== Mouse brain membranes lacking Noelin-1, -2 and -3 compared with wild type ==

Noelins (Olfactomedin-1, -2 and -3) are secreted glycoproteins that assemble with the extracellular domains of AMPA-type glutamate receptors and link them to other surface proteins. Membrane fractions from brains of mice lacking all three Noelins were compared with wild-type membranes by label-free LC-MS/MS.

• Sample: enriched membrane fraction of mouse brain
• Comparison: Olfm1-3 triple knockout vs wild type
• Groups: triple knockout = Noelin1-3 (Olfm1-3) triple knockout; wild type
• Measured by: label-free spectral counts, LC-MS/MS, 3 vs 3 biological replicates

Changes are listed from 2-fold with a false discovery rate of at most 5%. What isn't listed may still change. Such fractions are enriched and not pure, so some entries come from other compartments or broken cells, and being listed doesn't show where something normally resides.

Of 4884 proteins compared, none was higher and 1 lower in “triple knockout” than in “wild type”.

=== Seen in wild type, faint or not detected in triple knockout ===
gene	description	replicates detected
Olfm1	Noelin	3/3

Noelin-1 (Olfm1) was detected in every wild-type sample but not in the triple knockout, confirming loss of the protein. Beyond the deleted gene, the bulk membrane proteome shows little overall shift.